## rpsL, Small ribosomal subunit protein uS12 in Akkermansia muciniphila [B2UMU4]

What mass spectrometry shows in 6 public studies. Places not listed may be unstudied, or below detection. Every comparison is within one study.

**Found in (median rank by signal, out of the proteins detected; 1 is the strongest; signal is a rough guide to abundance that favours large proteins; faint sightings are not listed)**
- cultured cells: rank 52 of 1400 (4 studies, 26 to 160)
- feces (Mus musculus with Bacteroides caecimuris with Akkermansia muciniphila): rank 2600 of 3900 (1 study)

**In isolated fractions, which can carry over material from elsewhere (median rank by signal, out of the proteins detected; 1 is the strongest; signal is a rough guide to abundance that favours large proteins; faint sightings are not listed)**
- cultured cells, extracellular vesicles: rank 64 of 1400 (2 studies, 57 to 72)

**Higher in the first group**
- feces of gnotobiotic mice colonized with Bacteroides caecimuris; added Akkermansia muciniphila vs Bacteroides caecimuris alone, in control mice: quantified only in wild type, +Akkermansia (n=6)

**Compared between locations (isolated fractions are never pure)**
- secreted fractions of Akkermansia muciniphila culture medium; extracellular vesicles vs EV-free supernatant: 3.2x higher (n=3)